Library-matched metabolites in a cultured environmental isolate of Penicillium glabrum

An environmental strain of Penicillium glabrum, a common soil and indoor mould, was collected from the Geneva region or Haute-Savoie and grown in culture. Extracts were analysed by reversed-phase liquid chromatography with high-resolution tandem mass spectrometry, and compounds were named by matching their fragment spectra to reference libraries.

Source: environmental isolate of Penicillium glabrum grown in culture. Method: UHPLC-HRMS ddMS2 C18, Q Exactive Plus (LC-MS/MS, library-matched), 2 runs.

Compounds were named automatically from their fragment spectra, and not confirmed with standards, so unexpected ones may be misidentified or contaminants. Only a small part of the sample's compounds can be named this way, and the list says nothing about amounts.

3-Hydroxydecanoyl serine: seen in 2 of 2 runs; Endocrocin: seen in 2 of 2 runs; Methyl asterrate: seen in 2 of 2 runs; N,N'-Diacetylputrescine: seen in 2 of 2 runs; Phenylalanyl-tryptophan: seen in 2 of 2 runs; pyroGlu-Pro: seen in 2 of 2 runs; Trp-Phe: seen in 2 of 2 runs; Tyr-Tyr: seen in 2 of 2 runs; Val-Tyr: seen in 2 of 2 runs; Fonsecin: seen in 1 of 2 runs; Ser-C8:0: seen in 1 of 2 runs.

Endocrocin, an anthraquinone, and methyl asterrate, a diphenyl ether, are polyketide-derived fungal secondary metabolites. Several dipeptides such as Tyr-Tyr and Val-Tyr were also matched, and these may come partly from peptides in the growth medium. Phenylalanyl-tryptophan and Trp-Phe are sequence isomers, so one of the two matches may be a misassignment.